# mapre2, Microtubule-associated protein RP/EB family member 2 in Danio rerio

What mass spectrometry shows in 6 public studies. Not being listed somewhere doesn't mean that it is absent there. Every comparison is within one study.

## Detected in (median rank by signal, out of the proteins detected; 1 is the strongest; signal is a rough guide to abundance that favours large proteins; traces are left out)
• larva [no. 1500 of 6000 (1 study)]
• embryo [no. 1900 of 7700 (1 study)]
• eye [no. 1600 of 2700 (1 study)]
• larval trunk [no. 2900 of 5700 (1 study)]
• atrium [no. 3300 of 5300 (1 study)]
• ventricle [no. 3200 of 5000 (1 study)]

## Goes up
• day 14 (stationary phase) vs day 8 (exponential phase) [zebrafish PAC2 embryonic cell line cultured cells]: 1.6-fold (n=4)
• day 28 (late stationary phase) vs day 4 (early exponential phase) [zebrafish PAC2 embryonic cell line cultured cells]: 2-fold (n=3)
• day 18 (early stationary phase) vs day 7 (mid-exponential phase) [zebrafish PAC2 embryonic cell line cultured cells]: 1.5-fold (n=3)